== Oxylipins in trachea of control rhesus monkeys ==

Trachea was collected from healthy rhesus monkeys in the control arm of an inhaled-statin study. Statins block HMG-CoA reductase, which controls the mevalonate pathway. Oxylipins were measured by targeted LC-MS/MS; these lipid mediators form when polyunsaturated fatty acids are oxidized by cyclooxygenases, lipoxygenases and cytochrome P450s.

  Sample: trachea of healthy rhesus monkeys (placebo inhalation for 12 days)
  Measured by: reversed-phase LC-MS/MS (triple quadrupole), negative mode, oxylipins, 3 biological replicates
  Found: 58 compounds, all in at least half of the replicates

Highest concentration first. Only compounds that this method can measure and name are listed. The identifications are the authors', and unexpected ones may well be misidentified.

12-HETE; 13-HODE; 14-HDoHE; 15-HETE; 17-HDoHE; 13-KODE; 13-HOTrE; 9,12,13-TriHOME; 9-HODE.
12-HEPE; 9-KODE; PGE2; 15-HEPE; 8-HETE; PGD2; 9,10-Epoxystearic acid; PGF2a; 11-HETE.
TXB2; 12(13)-Ep-9-KODE; 5-HETE; 17,18-DiHETE; 15-KETE; 8,15-DiHETE; 9(10)-EpOME; 12(13)-EpOME; 10-Nitrooleic acid.
15-keto-PGE2; 8(9)-EpETrE; PGE1; 5-KETE; 15,16-DiHODE; 6-trans-LTB4; 14(15)-EpETrE; 4-HDoHE; LXA4.
9,10-DiHOME; 11(12)-EpETrE; 12,13-DiHOME; 6-keto-PGF1a; 9(10)-EpODE; 9-HETE; 15-deoxy-PGJ2; 20-HETE; 19(20)-EpDPE.
19,20-DiHDPA; 15(16)-EpODE; 5-HEPE; 14,15-DiHETrE; 9-HOTrE; PGE3; 9-HEPE; 11,12-DiHETrE; 5,15-DiHETE.
8,9-DiHETrE; 12(13)-EpODE; 5,6-DiHETrE; 9,10-DiHODE.

The linoleate-derived ketones 13-KODE and 9-KODE and the trihydroxy 9,12,13-TriHOME also rank fairly high in this airway tissue.